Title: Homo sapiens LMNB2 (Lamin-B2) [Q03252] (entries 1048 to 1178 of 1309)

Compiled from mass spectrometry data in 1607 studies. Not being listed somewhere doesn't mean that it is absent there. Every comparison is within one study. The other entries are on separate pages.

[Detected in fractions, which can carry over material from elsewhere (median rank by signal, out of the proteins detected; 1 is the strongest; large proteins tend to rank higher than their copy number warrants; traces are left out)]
  MDA-MB-231 cells, cytosol — rank 1100 of 4200 (1 study)
  IMR-5 cells, plasma membrane — rank 1200 of 4500 (1 study)
  Huh7 cells, cytoplasm — rank 1500 of 5700 (1 study)
  cerebral cortex, synaptoneurosomes — rank 1600 of 5400 (1 study)

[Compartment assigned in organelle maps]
  nucleus — NCI-H1975 cells, NCI-H2009 cells, NCI-H727 cells, U2OS cells, liver, HEK293 cells, SGBS adipocytes, SGBS preadipocytes, iNeurons, HCT116 cells
  chromatin — THP-1 cells, CFBE41o- cells, A549 cells

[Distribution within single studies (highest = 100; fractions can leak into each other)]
  bone cancer cell lines 100, autonomic ganglia cancer cell lines 96, upper aerodigestive tract cancer cell lines 88, esophagus cancer cell lines 83, down to haematopoietic and lymphoid cancer cell lines 50
  ABC-1 cells 100, PC-3 cells 43, RERF-LC-KJ cells 12
  HCC1569 cells 100, HCC1954 cells 83, HCC1187 cells 76, BT-549 cells 72, down to LCC2 cells 57
  cortical neurons 100, neural progenitor cells 96, induced pluripotent stem cells 48
  Kupffer cells 100, liver sinusoidal endothelial cells 26, hepatic stellate cells 22, hepatocytes 7
  RS4;11 cells cell surface 100, SUP-B15 cells cell surface 91, EBV B lymphoblastoid cells cell surface 76, BV-173 cells cell surface 55, down to KOPN-8 cells cell surface 8
  MV4-11 cells 100, KG-1a cells 98, EOL-1 cells 83, MOLM-13 cells 80, down to UT-7 cells 34
  RPMI-7951 cells 100, A375 cells 66, G-361 cells 49, SK-MEL-3 cells 46, down to SK-MEL-1 cells 25
  PNT2 cells membranes 100, SK-BR-3 cells membranes 49, Caco-2 cells membranes 30
  HFE cells 100, MKN cells 55, NUGC cells 48
  fractions of trophectoderm stem cells: nanovesicles 100, whole 75
  CAL-33 cells 100, SK-N-AS cells 61, Jurkat cells 45, HEK293T cells 35
  stromal vascular fraction 100, white adipose tissue 57, adipocytes 17
  HCT116 cells 100, U2OS cells 63, RPE1 cells 60, HEK293T cells 48
  SNU-387 cells 100, Hep3B cells 55, HLE cells 42, PH5CH hepatocytes 39, down to SNU-182 cells 14
  LPS141 cells 100, NCI-H1975 cells 92, SK-MEL-147 cells 81, A431 cells 66, down to MCF7 cells 38
  AsPC-1 cells 100, SW1990 cells 67, Panc 10.05 cells 55, MIA PaCa-2 cells 44, down to PANC-1 cells 25
  SNU-387 cells 100, PH5CM-LTb1 cells 61, Hep3B cells 56, PH5CH-LTm cells 54, down to SNU-182 cells 14
  NCI-H23 cells culture medium 100, NCI-H1975 cells culture medium 78, NCI-H1437 cells culture medium 28
  GIN31 cells 100, astrocytes 80, GIN28 cells 73, GIN8 cells 41
  astrocytes membranes 100, GIN31 cells membranes 36, GIN28 cells membranes 19, GIN8 cells membranes 13
  IGROV1 cells 100, SK-OV-3 cells 87, ES-2 cells 66, KURAMOCHI cells 54, down to JHOC-5 cells 21
  fractions of neural stem cells: nucleus 100, whole 68, cytosol 10
  fractions of HEK293T cells: REEP5-positive ER membrane vesicles 100, microsomes 42, whole 17
  fractions of aorta: anion exchange early peak 100, anion exchange late peak 40, whole extract 25
  fractions of aorta: heparin cation exchange peak 100, anion exchange late peak 52, whole extract 32
  fractions of MDA-MB-231 cells: blebbisomes 100, large extracellular vesicles 82, motile vesicles 36, small extracellular vesicles 21

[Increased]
  HIV-1 and SARS-CoV-2 co-infection vs mock [primary human brain astrocytes cultured from healthy cortical tissue]: 1.6x (n=3)
  ARDS vs healthy control [sorted CD14++CD16- classical blood monocytes of adults]: 1.6x (n=4)
  day 25 vs day 0 of differentiation [human cerebral organoids derived from stem cells]: 1.9x (n=4)
  day 43 vs day 0 of differentiation [human cerebral organoids derived from stem cells]: 1.5x (n=4)
  embryoid bodies vs iPSCs [embryoid bodies differentiated from human hi12 iPSCs vs human hi12 induced pluripotent stem cells]: 1.6x (n=3)
  MRPS31 knockout vs wild type [human HEK293 cells]: 1.6x (n=4)
  MLN4924 vs DMSO in complete medium [human HEK293T cells]: 1.9x (n=4)
  HK83 Δtle5 Δglh vs wild-type HK83, both with A. actinomycetemcomitans JP2 [immortalized human gingival keratinocyte HGEK-16 cells]: 1.7x (n=6)
  day 7 vs day 0 of differentiation [human imBMEP-A immortalized bone marrow erythroid progenitor cells]: 2.9x (n=8)
  day 8 vs day 0 of neuronal differentiation [H9 human embryonic stem cells differentiating into induced neurons by NGN2 induction]: 1.4x (n=2)
  aneurysm tissue without thrombus vs control aorta [infrarenal abdominal aorta tissue from human adults]: 6.3x (n=5)
  JC polyomavirus infection (day 28) vs mock infection [small extracellular vesicles from the supernatant of human iPSC-derived astrocytes]: 2.4x (n=4)
  day 3 vs day 0 of doxycycline-induced NGN3 differentiation [human NGN3-inducible iPSC-derived neurons (NGN3m line) differentiated in culture]: 1.7x (n=3)
  day 5 vs day 0 of doxycycline-induced NGN3 differentiation [human NGN3-inducible iPSC-derived neurons (NGN3m line) differentiated in culture]: 2.2x (n=3)
  day 7 of differentiation vs day 0 iPSCs [human Ff-I01 iPSCs differentiated into hepatocyte-like cells in 2D culture]: 2x (n=3)
  day 9 of differentiation vs day 0 iPSCs [human Ff-I01 iPSCs differentiated into hepatocyte-like cells in 2D culture]: 1.5x (n=3)
  day 11 of differentiation vs day 0 iPSCs [human Ff-I01 iPSCs differentiated into hepatocyte-like cells in 2D culture]: 1.4x (n=3)
  10-fold excess cysteine vs complete medium (24 h) [human K562 cells]: 1.6x (n=4)
  lymphocyte-rich hepatocellular carcinoma vs adjacent normal tissue [formalin-fixed paraffin-embedded liver tissue from patients with hepatocellular carcinoma]: 3.2x (n=13)
  severe alcohol-related hepatitis vs healthy liver [RIPA-soluble protein fraction of human liver tissue]: 2.2x (n=11)
  alcohol-related cirrhosis vs healthy liver [RIPA-soluble protein fraction of human liver tissue]: 2.3x (n=11)
  compound T (48 h) vs DMSO [human LNCaP cells]: 1.6x (n=3)
  E14 (1 µM, 18 h) vs DMSO [human MM.1S multiple myeloma cells]: 2x (n=4)
  100 nM crenolanib vs DMSO control [extracellular vesicles secreted by human MOLM-14 acute myeloid leukemia cells]: 2.4x (n=3)
  10 nM crenolanib plus 50 nM HPI-1 vs DMSO control [extracellular vesicles secreted by human MOLM-14 acute myeloid leukemia cells]: 2x (n=3)
  neural progenitor cells vs pluripotent stem cells [neural progenitor cells differentiated from human induced pluripotent stem cells vs human induced pluripotent stem cells]: 1.9x (n=6)
  5 uM brequinar (24 h) vs DMSO [human PaTu-8988T pancreatic cancer cells]: 1.3x (n=3)
  10 µM TBBPA vs DMSO (8 days) [in vitro differentiated human SGBS adipocytes]: 1.7x (n=4)
  synovial sarcoma vs undifferentiated pleomorphic sarcoma [formalin-fixed paraffin-embedded soft tissue sarcoma tumours from patients]: 1.8x (n=8)
  primary ciliary dyskinesia vs cystic fibrosis before therapy [sputum of adults and adolescents]: 1.6x (n=29)
  4 days vs 0 min of differentiation [human pluripotent stem cells differentiating into cerebral organoids]: 1.4x (n=4)
  8 days vs 0 min of differentiation [human pluripotent stem cells differentiating into cerebral organoids]: 1.4x (n=4)
  oxaliplatin vs untreated, both with scramble siRNA [human SW620 colorectal cancer cells]: 2.2x (n=3)
  oxaliplatin vs untreated, both with OGT knockdown [human SW620 colorectal cancer cells]: 1.7x (n=3)
  SW620 vs SW480 cells [human SW620 colorectal adenocarcinoma cells vs human SW480 colorectal adenocarcinoma cells]: 1.7x (n=3)
  TNF plus cycloheximide (24 h) vs before treatment [culture supernatant of human THP-1 cells]: 2.8x (n=4)
  TNF plus Smac mimetic plus IDN-6556 (7 h) vs untreated [culture supernatant of human U937 cells]: 2.5x (n=4)

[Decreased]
  adrenocortical tumour vs normal adrenal tissue [adrenal gland tissue from children]: 1.5x (n=32)
  triple-negative breast tumor vs matched adjacent non-tumor tissue [surgically resected breast tissue from patients with triple-negative breast cancer]: 1.7x (n=9)
  BT-549 triple-negative breast cancer cells vs non-tumorigenic MCF-10A cells [human BT-549 breast cancer cells vs human MCF-10A breast epithelial cells]: 1.6x (n=9)
  96 h after BCR stimulation vs before stimulation [primary chronic lymphocytic leukemia B cells from peripheral blood of patients, cultured ex vivo]: 1.7x (n=6)
  cortical organoids (BrainPhys medium) vs undifferentiated iPSCs [10-week cortical organoids differentiated from human induced pluripotent stem cells vs human induced pluripotent stem cells (UCLiOO017-A-1 line)]: 2.3x (n=3)
  cysteine vs untreated [human cultured cells]: 1.7x (n=3)
  invasive carcinoma vs FOXJ1-negative epithelium [laser-microdissected epithelial cells from human fallopian tube lesions and high-grade serous carcinoma]: 2.3x (n=6)
  V8 protease (24 h) vs vehicle control [culture medium of human HaCaT keratinocytes]: 6x (n=5)
  Httex1 72Q vs Httex1 16Q [urea-soluble insoluble fraction of human HEK293 cells transfected with huntingtin exon 1 constructs]: 2.2x (n=3)
  Httex1 72Q-GFP vs GFP alone [urea-soluble insoluble fraction of human HEK293 cells transfected with huntingtin exon 1 constructs]: 2x (n=3)
  ATP5MG-tFT expression vs no fusion protein [human HEK293 Flp-In T-REx cells]: 1.5x (n=4)
  GTPBP8 knockout vs wild type [mitochondria isolated from human HEK293 cells]: 2.4x (n=3)
  LYSET knockout vs wild type [lysosomes purified from human HEK293T cells]: 2.5x (n=3)
  day 12 of HC3X differentiation vs day 0 undifferentiated [human induced pluripotent stem cells undergoing hepatogenic differentiation]: 1.5x (n=4)
  9 days of differentiation vs undifferentiated iPSCs [human iPSC-derived NGN2-induced glial-free excitatory neurons (igNeurons) differentiated from iPSCs]: 1.6x (n=3)
  day 40 neurons vs undifferentiated iPSCs [human iPSC-derived NGN2-induced glial-free excitatory neurons (igNeurons) differentiated from iPSCs]: 1.7x (n=3)
  day 7 of neuronal induction vs undifferentiated iPSCs [human iPSC-derived cells carrying doxycycline-inducible NGN2, cultured feeder-free]: 1.5x (n=3)
  ATP6V1E1 knockdown vs non-targeting control [lysosomes isolated by Lyso-IP from human K562 CRISPRi cells (total lysosomal extract)]: 1.7x (n=3)
  LNCaP prostate cancer cells vs benign RWPE-1 cells, both in MEM [human LNCaP prostate cancer cells vs human RWPE-1 benign prostate epithelial cells]: 2.4x (n=3)
  lung adenocarcinoma vs matched adjacent normal lung [surgically resected lung tissue from lung adenocarcinoma patients]: 1.7x (n=22)
  lung tumor vs normal tumor-adjacent tissue [lung tissue of non-small cell lung cancer patients]: 1.5x (n=25)
  fibrotic honeycomb airways vs non-fibrotic control airways [airway cells laser-microdissected from human lung tissue sections]: 1.6x (n=6)
  M1 macrophages vs monocytes [monocyte-derived myeloid cells from healthy human blood donors vs monocytes from healthy human blood donors]: 2.1x (n=3)
  M2 macrophages vs monocytes [monocyte-derived myeloid cells from healthy human blood donors vs monocytes from healthy human blood donors]: 2.2x (n=3)
  palbociclib (7 days) vs DMSO, in serum-containing medium [human MDA-MB-231 breast cancer cells]: 1.5x (n=2)
  palbociclib (7 days) vs DMSO, serum-free medium for the last 24 h [human MDA-MB-231 breast cancer cells]: 1.3x (n=3)
  COX4I1 sgRNA vs control sgRNA [mitochondria isolated from human MOLM-13 Cas9-expressing leukemia cells]: 1.4x (n=3)
  day 10 vs day 1 of differentiation, with IGF1 [primary human myotubes differentiated in culture from skeletal muscle myoblasts in serum-free medium]: 1.7x (n=4)
  day 59 duct-like organoids vs day 13 pancreatic progenitors [pancreatic cells differentiated in vitro from human embryonic stem cell line HUES8]: 1.3x (n=3)
  PC3 prostate cancer cells vs benign RWPE-1 cells, both in MEM [human PC3 prostate cancer cells vs human RWPE-1 benign prostate epithelial cells]: 1.7x (n=3)
  day 18 vs day 0 of neuronal induction, 2D culture [human ReNcell neural stem cells differentiated into neurons]: 1.5x (n=2)
  48 h after enzymatic dissociation vs undissociated monolayer [human induced pluripotent stem cell-derived retinal pigment epithelium monolayers]: 1.4x (n=3)
  palbociclib alone (enlarged) vs palbociclib plus Torin1 for 6 days [human RPE1 cells arrested in G1 with palbociclib]: 1.5x (n=3)
  enlarged cells vs contact-inhibited cells, both in palbociclib for 6 days [human RPE1 cells arrested in G1 with palbociclib]: 1.4x (n=3)
  retinoic acid (7 days) vs vehicle [human SH-SY5Y neuroblastoma cells]: 1.7x (n=3)
  psoriatic lesional skin vs healthy skin [skin biopsies of human volunteers and psoriasis patients]: 1.7x (n=5)
  lesional vs normally looking skin of psoriasis patients [skin biopsies of human volunteers and psoriasis patients]: 1.5x (n=5)
  7 days after wounding vs 1 day after wounding [full-thickness skin biopsies from leg wounds of healthy older adults]: 1.4x (n=14)
  500 nM decitabine vs untreated [human SKOV3-IP1 ovarian cancer cells]: 1.9x (n=3)
  periprosthetic joint infection vs non-infectious arthroplasty failure [sonicate fluid from arthroplasty components removed at revision surgery from people]: 1.8x (n=24)
  chronic vs acute stimulation at day 6 [in vitro stimulated primary human T cells]: 2.2x (n=3)
  chronic vs acute stimulation at day 8 [in vitro stimulated primary human T cells]: 2.1x (n=3)
  U266 EVs vs MM.1s EVs [extracellular vesicles from human U266 multiple myeloma cells vs extracellular vesicles from human MM.1s multiple myeloma cells]: 4.6x (n=3)
  TBXT-inhibiting DARPin D4 vs control DARPin E3_5, both with non-targeting sgRNA [human UM-Chor1 chordoma cells expressing Cas9]: 2.1x (n=3)
  TBXT-inhibiting DARPin D4 vs control DARPin E3_5, both with IGFBP3 knockout [human UM-Chor1 chordoma cells expressing Cas9]: 1.9x (n=3)

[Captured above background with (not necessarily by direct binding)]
  ILS-1 probe vs DMSO [avidin pull-downs of the insoluble fraction from human A549 cells]: 2.4x (n=6)
  1 µM EdU vs no EdU [EdU-labelled chromatin pull-downs from human cultured cells]: 6.5x (n=3)
  50 µM EdU vs no EdU [EdU-labelled chromatin pull-downs from human cultured cells]: 2.7x (n=3)
  PHB2-BirA*-Flag pull-down vs BirA*-Flag alone [streptavidin pull-downs from human cultured cells expressing BirA*-Flag fusions]: 5.1x (n=3)
  guanidine-extracted ECM-enriched fraction vs tissue lysis buffer soluble fraction [engineered vascular tissues (fibrin-based 3D hydrogels) from primary human aortic smooth muscle cells, deglycosylated]: 20x (n=7)
  UXT BioID vs EGFP BioID, starvation [streptavidin pull-downs of BioID-labelled proteins from human Flp-In T-REx 293 cells]: 3x (n=3)
  RPN11-tag pull-down vs untagged wild-type control, both crosslinked [streptavidin pull-downs from human HCT116 cells]: quantified only in RPN11 bait (n=2)
  Kir2.1 Δ314-315 mutant BioID vs transmembrane control BioID [BirA*-FLAG bait BioID streptavidin pull-downs from human Flp-In T-REx 293 cells]: quantified only in Kir2.1 mutant (n=3)
  FAME immunoprecipitation vs negative control immunoprecipitation [immunoprecipitates from human HEK293 cells expressing mouse FAME]: 2.1x (n=6)
  nucleosome pull-down vs empty beads [streptavidin-bead pull-downs from human HEK293T cell lysate]: 9.4x (n=3)
  chromatosome (unmodified H1.2) pull-down vs empty beads [streptavidin-bead pull-downs from human HEK293T cell lysate]: 8.7x (n=3)
  APEX2-lamin A fusion vs free APEX2 [streptavidin pull-downs of biotinylated proteins from live human HEK293T cells expressing APEX2 constructs]: 68x (n=4)
  TurboID-TMEM120A vs TurboID-NES [streptavidin pull-downs from ER membrane fractions of human HEK293T cells treated with oleic acid]: 5.4x (n=3)
  farnesyl-azide labeled pull-down vs unlabeled control [farnesyl-azide pull-downs from human NCI-H727 lung cancer cells]: 2x (n=3)
  NS4A BioID vs negative control [BioID proximity-labelled proteins from human T-REx HEK293 cells]: 7.8x (n=4)
  NS4B BioID vs negative control [BioID proximity-labelled proteins from human T-REx HEK293 cells]: 10x (n=4)